**TG 12:0_30:0**

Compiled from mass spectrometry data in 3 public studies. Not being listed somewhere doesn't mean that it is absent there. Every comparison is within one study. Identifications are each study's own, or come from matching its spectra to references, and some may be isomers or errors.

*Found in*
* blood plasma (Homo sapiens): 2 studies
* MCF-7 cells (Homo sapiens): 1 study
* T-47D cells (Homo sapiens): 1 study

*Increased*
* giredestrant (1 nM, 7 days) vs DMSO, in human MCF-7 breast cancer cells: 1.8x (n=4)
* giredestrant plus palbociclib (7 days) vs DMSO, in human MCF-7 breast cancer cells: 2x (n=4)

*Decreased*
* giredestrant (1 nM, 7 days) vs DMSO, in human T-47D breast cancer cells: 1.7x (n=4)
* palbociclib (200 nM, 7 days) vs DMSO, in human T-47D breast cancer cells: 1.5x (n=4)
* giredestrant plus palbociclib (7 days) vs DMSO, in human T-47D breast cancer cells: 2.1x (n=4)